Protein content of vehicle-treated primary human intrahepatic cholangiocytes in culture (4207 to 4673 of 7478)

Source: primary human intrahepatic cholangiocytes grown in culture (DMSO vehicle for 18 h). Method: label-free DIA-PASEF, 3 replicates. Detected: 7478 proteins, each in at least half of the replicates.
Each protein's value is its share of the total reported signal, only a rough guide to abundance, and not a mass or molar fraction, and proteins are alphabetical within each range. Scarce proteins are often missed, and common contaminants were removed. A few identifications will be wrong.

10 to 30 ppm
Gene	Description
ABCA6	ATP-binding cassette sub-family A member 6
ABCD1	ATP-binding cassette sub-family D member 1
ABT1	Activator of basal transcription 1
ACAD8	Isobutyryl-CoA dehydrogenase, mitochondrial
ACAP2	Arf-GAP with coiled-coil, ANK repeat and PH domain-containing protein 2
ACOT8	Acyl-coenzyme A thioesterase 8
ACSF3	Malonate--CoA ligase ACSF3, mitochondrial
ACYP1	Acylphosphatase-1
ADAMTS12	A disintegrin and metalloproteinase with thrombospondin motifs 12
ADAMTSL4	ADAMTS-like protein 4
ADGRL2	Adhesion G protein-coupled receptor L2
AFG2B	ATPase family gene 2 protein homolog B
AGFG2	Arf-GAP domain and FG repeat-containing protein 2
AGO2	Protein argonaute-2
AKAP10	A-kinase anchor protein 10, mitochondrial
AKAP11	A-kinase anchor protein 11
AKAP8	A-kinase anchor protein 8
ALAS1	5-aminolevulinate synthase, non-specific, mitochondrial
ALG3	Dol-P-Man:Man(5)GlcNAc(2)-PP-Dol alpha-1,3-mannosyltransferase
ANKMY2	Ankyrin repeat and MYND domain-containing protein 2
ANKRD13A	Ankyrin repeat domain-containing protein 13A
APLP2	Amyloid beta precursor like protein 2
APOOL	MICOS complex subunit MIC27
ARAP3	Arf-GAP with Rho-GAP domain, ANK repeat and PH domain-containing protein 3
ARFIP2	Arfaptin-2
ARFRP1	ADP-ribosylation factor-related protein 1
ARHGAP24	Rho GTPase-activating protein 24
ARHGAP29	Rho GTPase-activating protein 29
ARHGEF28	Rho guanine nucleotide exchange factor 28
ARID1A	AT-rich interactive domain-containing protein 1A
ARID3A	AT-rich interactive domain-containing protein 3A
ARID4B	AT-rich interactive domain-containing protein 4B
ARMCX1	Armadillo repeat-containing X-linked protein 1
ASDURF	ASNSD1 upstream open reading frame protein
ASMTL	Probable bifunctional dTTP/UTP pyrophosphatase/methyltransferase protein
ASPSCR1	Tether containing UBX domain for GLUT4
ATE1	Arginyl-tRNA--protein transferase 1
ATF7IP	Activating transcription factor 7-interacting protein 1
ATG9A	Autophagy-related protein 9A
ATXN7L3B	Ataxin-7-like protein 3B
B3GLCT	Beta-1,3-glucosyltransferase
BAIAP2L1	BAR/IMD domain-containing adapter protein 2-like 1
BCL2L1	Bcl-2-like protein 1
BCL9L	B-cell CLL/lymphoma 9-like protein
BCR	Breakpoint cluster region protein
BIRC2	Baculoviral IAP repeat-containing protein 2
BLOC1S2	Biogenesis of lysosome-related organelles complex 1 subunit 2
BOD1	Biorientation of chromosomes in cell division protein 1
BOD1L1	Biorientation of chromosomes in cell division protein 1-like 1
BPGM	Bisphosphoglycerate mutase
BRAP	BRCA1-associated protein
BRD3	Bromodomain-containing protein 3
BRD8	Bromodomain-containing protein 8
C1R	Complement C1r subcomponent
C3orf38	Uncharacterized protein C3orf38
C5orf22	UPF0489 protein C5orf22
C8orf82	UPF0598 protein C8orf82
CAMK1	Calcium/calmodulin-dependent protein kinase type 1
CASK	Peripheral plasma membrane protein CASK
CBFB	Core-binding factor subunit beta
CCDC137	Coiled-coil domain-containing protein 137
CCDC86	Coiled-coil domain-containing protein 86
CD58	Lymphocyte function-associated antigen 3
CD9	CD9 antigen
CD99L2	CD99 antigen-like protein 2
CDC37L1	Hsp90 co-chaperone Cdc37-like 1
CDK16	Cyclin-dependent kinase 16
CDK5	Cyclin-dependent kinase 5
CDK7	Cyclin-dependent kinase 7
CDKN2AIP	CDKN2A-interacting protein
CFAP298	Cilia- and flagella-associated protein 298
CHAMP1	Chromosome alignment-maintaining phosphoprotein 1
CHMP1B	Charged multivesicular body protein 1b
CHST2	Carbohydrate sulfotransferase 2
CHTF18	Chromosome transmission fidelity protein 18 homolog
CIAO2B	Cytosolic iron-sulfur assembly component 2B
CKS2	Cyclin-dependent kinases regulatory subunit 2
COA7	Cytochrome c oxidase assembly factor 7
COMMD7	COMM domain-containing protein 7
COX19	Cytochrome c oxidase assembly protein COX19
CRISPLD2	Cysteine-rich secretory protein LCCL domain-containing 2
CROT	Peroxisomal carnitine O-octanoyltransferase
CRYBG1	Beta/gamma crystallin domain-containing protein 1
CRYBG3	Very large A-kinase anchor protein
CRYZ	Quinone oxidoreductase
CTH	Cystathionine gamma-lyase
CTU2	Cytoplasmic tRNA 2-thiolation protein 2
CWF19L1	CWF19-like protein 1
CXorf38	Uncharacterized protein CXorf38
CYB5R2	NADH-cytochrome b5 reductase 2
CYB5R4	Cytochrome b5 reductase 4
CYBA	Cytochrome b-245 light chain
DCP1A	mRNA-decapping enzyme 1A
DCUN1D3	DCN1-like protein 3
DCUN1D5	DCN1-like protein 5
DDB2	DNA damage-binding protein 2
DDHD1	Phospholipase DDHD1
DDR2	Discoidin domain-containing receptor 2
DDX10	Probable ATP-dependent RNA helicase DDX10
DENND2B	DENN domain-containing protein 2B
DENND4C	DENN domain-containing protein 4C
DHODH	Dihydroorotate dehydrogenase (quinone), mitochondrial
DHRS1	Dehydrogenase/reductase SDR family member 1
DHX37	Probable ATP-dependent RNA helicase DHX37
DHX38	Pre-mRNA-splicing factor ATP-dependent RNA helicase PRP16
DMXL2	DmX-like protein 2
DNAJB14	DnaJ homolog subfamily B member 14
DNAJB9	DnaJ homolog subfamily B member 9
DNER	Delta and Notch-like epidermal growth factor-related receptor
DUS3L	tRNA-dihydrouridine(47) synthase [NAD(P)(+)]-like
DUSP12	Dual specificity protein phosphatase 12
EARS2	Nondiscriminating glutamyl-tRNA synthetase EARS2, mitochondrial
ECD	Protein ecdysoneless homolog
EDEM2	ER degradation-enhancing alpha-mannosidase-like protein 2
EGLN1	Egl nine homolog 1
EHBP1	EH domain-binding protein 1
EHBP1L1	EH domain-binding protein 1-like protein 1
EHMT1	Histone-lysine N-methyltransferase EHMT1
ELP4	Elongator complex protein 4
EMC9	ER membrane protein complex subunit 9
EML3	Echinoderm microtubule-associated protein-like 3
ENTR1	Endosome-associated-trafficking regulator 1
EOGT	EGF domain-specific O-linked N-acetylglucosamine transferase
ERAL1	GTPase Era, mitochondrial
ERCC3	General transcription and DNA repair factor IIH helicase/translocase subunit XPB
ERCC5	DNA excision repair protein ERCC-5
ERI1	3'-5' exoribonuclease 1
EVI5	Ecotropic viral integration site 5 protein homolog
EXOC6	Exocyst complex component 6
EXOSC5	Exosome complex component RRP46
FADS3	Fatty acid desaturase 3
FAM241A	Uncharacterized protein FAM241A
FAS	Tumor necrosis factor receptor superfamily member 6
FHIP2B	FHF complex subunit HOOK-interacting protein 2B
FLAD1	FAD synthase
FNBP1	Formin-binding protein 1
FNBP4	Formin-binding protein 4
FYCO1	FYVE and coiled-coil domain-containing protein 1
GALK2	N-acetylgalactosamine kinase
GCA	Grancalcin
GCLC	Glutamate--cysteine ligase catalytic subunit
GINS2	DNA replication complex GINS protein PSF2
GIT1	ARF GTPase-activating protein GIT1
GLE1	mRNA export factor GLE1
GLMP	Glycosylated lysosomal membrane protein
GM2A	Ganglioside GM2 activator
GNL3L	Guanine nucleotide-binding protein-like 3-like protein
GPR89A/GPR89B	Golgi pH regulator A
GTF2A1	Transcription initiation factor IIA subunit 1
GTF3C5	General transcription factor 3C polypeptide 5
GYG2	Glycogenin-2
H1-0	Histone H1.0
H1-3	Histone H1.3
HAUS6	HAUS augmin-like complex subunit 6
HDAC1	Histone deacetylase 1
HDGFL3	Hepatoma-derived growth factor-related protein 3
HECTD3	E3 ubiquitin-protein ligase HECTD3
HELZ2	3'-5' exoribonuclease HELZ2
HEXIM1	Protein HEXIM1
HLA-C	HLA class I histocompatibility antigen, C alpha chain
HOXA5	Homeobox protein Hox-A5
HPS3	BLOC-2 complex member HPS3
HSD17B7	3-keto-steroid reductase/17-beta-hydroxysteroid dehydrogenase 7
HTT	Huntingtin
IL1RAP	Interleukin-1 receptor accessory protein
ILKAP	Integrin-linked kinase-associated serine/threonine phosphatase 2C
INPP5K	Inositol polyphosphate 5-phosphatase K
INTS3	Integrator complex subunit 3
INTS4	Integrator complex subunit 4
INTS5	Integrator complex subunit 5
INTS6	Integrator complex subunit 6
IRF2BP2	Interferon regulatory factor 2-binding protein 2
ISY1	Pre-mRNA-splicing factor ISY1 homolog
ITGA6	Integrin alpha-6
ITPRIP	Inositol 1,4,5-trisphosphate receptor-interacting protein
JUNB	Transcription factor JunB
KCMF1	E3 ubiquitin-protein ligase KCMF1
KCT2	Keratinocyte-associated transmembrane protein 2
KIAA2013	Uncharacterized protein KIAA2013
KIDINS220	Kinase D-interacting substrate of 220 kDa
KIF1C	Kinesin-like protein KIF1C
KIF22	Kinesin-like protein KIF22
KIF4A	Chromosome-associated kinesin KIF4A
KIFC1	Kinesin-like protein KIFC1
KLHL22	Kelch-like protein 22
KNOP1	Lysine-rich nucleolar protein 1
KNTC1	Kinetochore-associated protein 1
LARP6	La-related protein 6
LARS2	Leucine--tRNA ligase, mitochondrial
LCLAT1	Lysocardiolipin acyltransferase 1
LIG1	DNA ligase 1
LIMD1	LIM domain-containing protein 1
LLPH	Protein LLP homolog
LMAN2L	VIP36-like protein
LPXN	Leupaxin
LRCH3	DISP complex protein LRCH3
LRWD1	Leucine-rich repeat and WD repeat-containing protein 1
LUM	Lumican
LYSMD2	LysM and putative peptidoglycan-binding domain-containing protein 2
MAN2C1	Alpha-mannosidase 2C1
MANBA	Beta-mannosidase
MAST2	Microtubule-associated serine/threonine-protein kinase 2
MBD2	Methyl-CpG-binding domain protein 2
MCAT	Malonyl-CoA-acyl carrier protein transacylase, mitochondrial
MED1	Mediator of RNA polymerase II transcription subunit 1
MED14	Mediator of RNA polymerase II transcription subunit 14
MED27	Mediator of RNA polymerase II transcription subunit 27
MED4	Mediator of RNA polymerase II transcription subunit 4
MEIS1	Homeobox protein Meis1
METTL13	eEF1A lysine and N-terminal methyltransferase
MGAT4B	Alpha-1,3-mannosyl-glycoprotein 4-beta-N-acetylglucosaminyltransferase B
MGLL	Monoglyceride lipase
MGRN1	E3 ubiquitin-protein ligase MGRN1
MIB1	E3 ubiquitin-protein ligase MIB1
MICAL3	[F-actin]-monooxygenase MICAL3
MICALL1	MICAL-like protein 1
MIDEAS	Mitotic deacetylase-associated SANT domain protein
MIX23	Protein MIX23
MLST8	Target of rapamycin complex subunit LST8
MPC2	Mitochondrial pyruvate carrier 2
MRPL20	Large ribosomal subunit protein bL20m
MRPL28	Large ribosomal subunit protein bL28m
MRPS18C	Small ribosomal subunit protein bS18m
MTA3	Metastasis-associated protein MTA3
MTCL1	Microtubule cross-linking factor 1
MTFP1	Mitochondrial fission process protein 1
MTFR1L	Mitochondrial fission regulator 1-like
MTHFS	5-formyltetrahydrofolate cyclo-ligase
MTMR9	Myotubularin-related protein 9
MTUS1	Microtubule-associated tumor suppressor 1
MYCBP2	E3 ubiquitin-protein ligase MYCBP2
MYEF2	Myelin expression factor 2
NAAA	N-acylethanolamine-hydrolyzing acid amidase
NAGLU	Alpha-N-acetylglucosaminidase
NAP1L5	Nucleosome assembly protein 1-like 5
NAT1	Arylamine N-acetyltransferase 1
NAXD	ATP-dependent (S)-NAD(P)H-hydrate dehydratase
NBN	Nibrin
NBR1	Next to BRCA1 gene 1 protein
NCOA7	Nuclear receptor coactivator 7
NCOR1	Nuclear receptor corepressor 1
NDC1	Nucleoporin NDC1
NDEL1	Nuclear distribution protein nudE-like 1
NDUFB6	NADH dehydrogenase [ubiquinone] 1 beta subcomplex subunit 6
NELFA	Negative elongation factor A
NFATC2IP	NFATC2-interacting protein
NFIB	Nuclear factor 1 B-type
NFYC	Nuclear transcription factor Y subunit gamma
NHERF2	Na(+)/H(+) exchange regulatory cofactor NHE-RF2
NID2	Nidogen-2
NISCH	Nischarin
NKRF	NF-kappa-B-repressing factor
NME3	Nucleoside diphosphate kinase 3
NOB1	RNA-binding protein NOB1
NOL4L	Nucleolar protein 4-like
NRF1	Nuclear respiratory factor 1
NRM	Nurim
NRP2	Neuropilin-2
NTAN1	Protein N-terminal asparagine amidohydrolase
NUF2	Kinetochore protein Nuf2
NXF1	Nuclear RNA export factor 1
OBI1	ORC ubiquitin ligase 1
OPLAH	5-oxoprolinase
ORC3	Origin recognition complex subunit 3
ORC4	Origin recognition complex subunit 4
P4HTM	Transmembrane prolyl 4-hydroxylase
PBRM1	Protein polybromo-1
PBX1	Pre-B-cell leukemia transcription factor 1
PCBP3	Poly(rC)-binding protein 3
PDCD2	Programmed cell death protein 2
PDPK1	3-phosphoinositide-dependent protein kinase 1
PDRG1	p53 and DNA damage-regulated protein 1
PDS5B	Sister chromatid cohesion protein PDS5 homolog B
PEX3	Peroxisomal biogenesis factor 3
PGGT1B	Geranylgeranyl transferase type-1 subunit beta
PHRF1	PHD and RING finger domain-containing protein 1
PIKFYVE	1-phosphatidylinositol 3-phosphate 5-kinase
PIP4K2A	Phosphatidylinositol 5-phosphate 4-kinase type-2 alpha
PIP5K1C	Phosphatidylinositol 4-phosphate 5-kinase type-1 gamma
PIR	Pirin
PISD	Phosphatidylserine decarboxylase proenzyme, mitochondrial
PJA2	E3 ubiquitin-protein ligase Praja-2
PLAU	Urokinase-type plasminogen activator
PLD1	Phospholipase D1
PLK1	Serine/threonine-protein kinase PLK1
PLRG1	Pleiotropic regulator 1
PLSCR4	Phospholipid scramblase 4
POLR2D	DNA-directed RNA polymerase II subunit RPB4
POLR3G	DNA-directed RNA polymerase III subunit RPC7
PPP1R10	Serine/threonine-protein phosphatase 1 regulatory subunit 10
PPP1R21	Protein phosphatase 1 regulatory subunit 21
PPP3CC	Serine/threonine-protein phosphatase 2B catalytic subunit gamma isoform
PPP6R2	Serine/threonine-protein phosphatase 6 regulatory subunit 2
PRC1	Protein regulator of cytokinesis 1
PRKAB1	5'-AMP-activated protein kinase subunit beta-1
PRKAG1	5'-AMP-activated protein kinase subunit gamma-1
PRKAR2B	cAMP-dependent protein kinase type II-beta regulatory subunit
PRKD2	Serine/threonine-protein kinase D2
PSTPIP2	Proline-serine-threonine phosphatase-interacting protein 2
PTDSS2	Phosphatidylserine synthase 2
PTGR2	Prostaglandin reductase 2
PTGS1	Prostaglandin G/H synthase 1
PTPRA	Receptor-type tyrosine-protein phosphatase alpha
PTPRD	Receptor-type tyrosine-protein phosphatase delta
PTPRF	Receptor-type tyrosine-protein phosphatase F
QRSL1	Glutamyl-tRNA(Gln) amidotransferase subunit A, mitochondrial
RAB11A	Ras-related protein Rab-11A
RAB11FIP5	Rab11 family-interacting protein 5
RAB31	Ras-related protein Rab-31
RABEPK	Rab9 effector protein with kelch motifs
RAF1	RAF proto-oncogene serine/threonine-protein kinase
RALGPS2	Ras-specific guanine nucleotide-releasing factor RalGPS2
RANBP6	Ran-binding protein 6
RARS2	Probable arginine--tRNA ligase, mitochondrial
RBM19	Probable RNA-binding protein 19
RBM27	RNA-binding protein 27
RBM42	RNA-binding protein 42
RBMS3	RNA-binding motif, single-stranded-interacting protein 3
RCC1L	RCC1-like G exchanging factor-like protein
RECK	Reversion-inducing cysteine-rich protein with Kazal motifs
REEP3	Receptor expression-enhancing protein 3
RERE	Arginine-glutamic acid dipeptide repeats protein
RFC3	Replication factor C subunit 3
RFK	Riboflavin kinase
RFLNA	Refilin-A
RFLNB	Refilin-B
RHOBTB3	Rho-related BTB domain-containing protein 3
RILPL1	RILP-like protein 1
RIOK2	Serine/threonine-protein kinase RIO2
RIOX1	Ribosomal oxygenase 1
RMND1	Required for meiotic nuclear division protein 1 homolog
RNF170	E3 ubiquitin-protein ligase RNF170
RNF214	RING finger protein 214
RPAP1	RNA polymerase II-associated protein 1
RPRD2	Regulation of nuclear pre-mRNA domain-containing protein 2
RRP36	Ribosomal RNA processing protein 36 homolog
RSL24D1	Probable ribosome biogenesis protein RLP24
RTF2	Replication termination factor 2
RUSF1	RUS family member 1
S1PR3	Sphingosine 1-phosphate receptor 3
SAMD4B	Protein Smaug homolog 2
SCLY	Selenocysteine lyase
SDC1	Syndecan-1
SECISBP2L	Selenocysteine insertion sequence-binding protein 2-like
SELENOH	Selenoprotein H
SELENOO	Protein adenylyltransferase SelO, mitochondrial
SELENOT	Thioredoxin reductase-like selenoprotein T
SERINC3	Serine incorporator 3
SESN2	Sestrin-2
SGMS1	Phosphatidylcholine:ceramide cholinephosphotransferase 1
SGPP1	Sphingosine-1-phosphate phosphatase 1
SH3BP1	SH3 domain-binding protein 1
SHARPIN	Sharpin
SHCBP1	SHC SH2 domain-binding protein 1
SHOC2	Leucine-rich repeat protein SHOC-2
SIK2	Serine/threonine-protein kinase SIK2
SIK3	Serine/threonine-protein kinase SIK3
SIN3A	Paired amphipathic helix protein Sin3a
SIPA1L3	Signal-induced proliferation-associated 1-like protein 3
SIRT5	NAD-dependent protein deacylase sirtuin-5, mitochondrial
SLC20A2	Sodium-dependent phosphate transporter 2
SLC25A20	Mitochondrial carnitine/acylcarnitine carrier protein
SLC30A6	Zinc transporter 6
SLC35B3	Adenosine 3'-phospho 5'-phosphosulfate transporter 2
SLC39A7	Zinc transporter SLC39A7
SLC49A4	Solute carrier family 49 member 4
SLC9A1	Sodium/hydrogen exchanger 1
SLIT1	Slit homolog 1 protein
SMAP2	Stromal membrane-associated protein 2
SMG1	Serine/threonine-protein kinase SMG1
SNRNP27	U4/U6.U5 small nuclear ribonucleoprotein 27 kDa protein
SNX19	Sorting nexin-19
SPAST	Spastin
SPG11	Spatacsin
SPG7	Mitochondrial inner membrane m-AAA protease component paraplegin
SPOUT1	28S rRNA (uridine-N(3))-methyltransferase
SPRYD4	SPRY domain-containing protein 4
STAG2	Cohesin subunit SA-2
STARD13	StAR-related lipid transfer protein 13
STARD7	StAR-related lipid transfer protein 7, mitochondrial
STK25	Serine/threonine-protein kinase 25
STON1	Stonin-1
STRIP2	Striatin-interacting protein 2
STX3	Syntaxin-3
STXBP4	Syntaxin-binding protein 4
STXBP5	Syntaxin-binding protein 5
SUGP1	SURP and G-patch domain-containing protein 1
SULT1E1	Sulfotransferase 1E1
SUSD2	Sushi domain-containing protein 2
SYDE1	Rho GTPase-activating protein SYDE1
SZRD1	SUZ RNA-binding domain-containing
TAPBPL	Tapasin-related protein
TBC1D17	TBC1 domain family member 17
TCEAL3	Transcription elongation factor A protein-like 3
TENT4B	Terminal nucleotidyltransferase 4B
TERF2IP	Telomeric repeat-binding factor 2-interacting protein 1
TFIP11	Tuftelin-interacting protein 11
THEM6	Protein THEM6
THOC5	THO complex subunit 5
THOC6	THO complex subunit 6
TIMM21	Mitochondrial import inner membrane translocase subunit Tim21
TIMM29	Mitochondrial import inner membrane translocase subunit Tim29
TJAP1	Tight junction-associated protein 1
TLN2	Talin-2
TMBIM6	Bax inhibitor 1
TMED8	Protein TMED8
TMEM128	Transmembrane protein 128
TMEM131	Transmembrane protein 131
TMEM230	Transmembrane protein 230
TMEM237	Transmembrane protein 237
TMEM59	Transmembrane protein 59
TMEM68	DGAT1/2-independent enzyme synthesizing storage lipids
TMEM97	Sigma intracellular receptor 2
TNFAIP2	Tumor necrosis factor alpha-induced protein 2
TNRC6A	Trinucleotide repeat-containing gene 6A protein
TNS2	Tensin-2
TP53INP2	Tumor protein p53-inducible nuclear protein 2
TPST1	Protein-tyrosine sulfotransferase 1
TRAF2	TNF receptor-associated factor 2
TRAPPC1	Trafficking protein particle complex subunit 1
TRIM16	Tripartite motif-containing protein 16
TRMT6	tRNA (adenine(58)-N(1))-methyltransferase non-catalytic subunit TRM6
TRUB1	Pseudouridylate synthase TRUB1
TSC2	Tuberin
TSEN34	tRNA-splicing endonuclease subunit Sen34
TSPAN14	Tetraspanin-14
TSPO	Translocator protein
TSSC4	U5 small nuclear ribonucleoprotein TSSC4
TTI2	TELO2-interacting protein 2
TTK	Dual specificity protein kinase TTK
TUSC3	Dolichyl-diphosphooligosaccharide--protein glycosyltransferase subunit TUSC3
TUT7	Terminal uridylyltransferase 7
TXLNG	Gamma-taxilin
UBAC1	Ubiquitin-associated domain-containing protein 1
UBAC2	Ubiquitin-associated domain-containing protein 2
UBE2F	NEDD8-conjugating enzyme UBE2F
UBE2J1	Ubiquitin-conjugating enzyme E2 J1
UBR2	E3 ubiquitin-protein ligase UBR2
UBR3	E3 ubiquitin-protein ligase UBR3
UBR7	Putative E3 ubiquitin-protein ligase UBR7
UNC119B	Protein unc-119 homolog B
UPF3B	Regulator of nonsense transcripts 3B
UQCRH	Cytochrome b-c1 complex subunit 6, mitochondrial
USP16	Ubiquitin carboxyl-terminal hydrolase 16
USP32	Ubiquitin carboxyl-terminal hydrolase 32
USP48	Ubiquitin carboxyl-terminal hydrolase 48
USP53	Ubiquitin carboxyl-terminal hydrolase 53
UTP11	Probable U3 small nucleolar RNA-associated protein 11
VIRMA	Protein virilizer homolog
VPS51	Vacuolar protein sorting-associated protein 51 homolog
WASL	Actin nucleation-promoting factor WASL
WDR48	WD repeat-containing protein 48
WDR82	WD repeat-containing protein 82
WIPF2	WAS/WASL-interacting protein family member 2
WNT5A	Protein Wnt-5a
WRNIP1	ATPase WRNIP1
XPO6	Exportin-6
XRCC4	DNA repair protein XRCC4
YIF1A	Protein YIF1A
YTHDC2	3'-5' RNA helicase YTHDC2
ZBTB8OS	Protein archease
ZC3H11A	Zinc finger CCCH domain-containing protein 11A
ZC3H18	Zinc finger CCCH domain-containing protein 18
ZC3H4	Zinc finger CCCH domain-containing protein 4
ZCCHC9	Zinc finger CCHC domain-containing protein 9
ZDHHC5	Palmitoyltransferase ZDHHC5
ZMYND8	MYND-type zinc finger-containing chromatin reader ZMYND8